Mus musculus Dmc1, Meiotic recombination protein DMC1/LIM15 homolog

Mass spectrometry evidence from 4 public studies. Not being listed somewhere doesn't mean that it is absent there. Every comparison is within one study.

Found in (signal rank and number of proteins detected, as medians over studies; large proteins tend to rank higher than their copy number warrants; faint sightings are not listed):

- spermatocytes [no. 1700 of 7000 (1 study)]
- testis [no. 2300 of 8400 (3 studies, 690 to 5000)]
- round spermatids [no. 4400 of 7000 (1 study)]

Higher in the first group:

- round spermatids vs late diplotene spermatocytes — sorted male germ cells from mouse testis — 5.6× (n=3)
- zygotene vs leptotene spermatocytes — sorted male germ cells from mouse testis — 2× (n=3)
- early diplotene vs late pachytene spermatocytes — sorted male germ cells from mouse testis — quantified only in Early diplotene (n=3)

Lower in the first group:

- Stra8-Cre Rnu11 (U11 snRNA) knockout vs control — testes of postnatal day 14 mice — 3.5× (n=3)